# Polar metabolites in frozen cerebrospinal fluid of embryonic day 14.5 CD-1 mouse embryos

Cerebrospinal fluid was collected from CD-1 embryos at embryonic day 14.5 and frozen before extraction. Each sample is a pool of all embryos from one litter, of mixed sex. Polar metabolites were measured with a targeted HILIC LC-MS panel of about 200 compounds from central carbon metabolism.

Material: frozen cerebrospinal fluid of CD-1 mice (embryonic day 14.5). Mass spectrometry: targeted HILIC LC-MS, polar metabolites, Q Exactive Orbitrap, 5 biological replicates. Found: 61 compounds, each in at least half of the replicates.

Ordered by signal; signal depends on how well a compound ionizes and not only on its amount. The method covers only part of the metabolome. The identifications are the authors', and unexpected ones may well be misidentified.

- Carnitine
- Pantothenic acid
- Glutamine
- CAR 2:0
- Lysine
- Methionine
- Leucine
- Alanine
- Sarcosine
- Threonine
- Tryptophan
- Phenylalanine
- myo-Inositol
- CAR 4:0
- Pipecolic acid
- Dimethylglycine
- Pseudouridine
- CAR 3:0
- 3-Methyl-2-oxopentanoic acid
- Homocysteine sulfinic acid
- Kynurenine
- Pyruvic acid
- 5'-Methylthioadenosine
- Cytosine
- Fumaric acid
- Homocitrulline
- Cytidine
- Quinolinic acid
- 3-Hydroxyisobutyric acid
- Hydroxyproline or 5-Aminolevulinic acid
- N-alpha-Acetyllysine
- Uracil
- 2-Oxoisovaleric acid
- S-Adenosylmethionine
- N-Acetylglutamine
- 1-Methylnicotinamide
- gamma-Glutamylalanine
- Thymine
- 3-Hydroxybutyric acid
- Deoxycytidine
- Mevalonic acid
- Thymidine
- Uridine
- Cystine
- N-Acetylornithine
- 3-Ureidopropionic acid
- 4-Aminobenzoic acid
- Biotin
- Phosphoethanolamine
- Ureidosuccinic acid
- AMP
- N-Formylmethionine
- Phosphocreatine
- UMP
- Glycerol 3-phosphate
- Hypotaurine
- Glucose 6-phosphate
- Glutathione disulfide
- CMP
- Xanthosine
- Argininosuccinic acid

Carnitine is the strongest signal, with acetylcarnitine, short-chain acylcarnitines and pantothenic acid also high. Leucine, lysine, methionine, tryptophan and phenylalanine rank well too. The ordering closely resembles that of fresh embryonic CSF.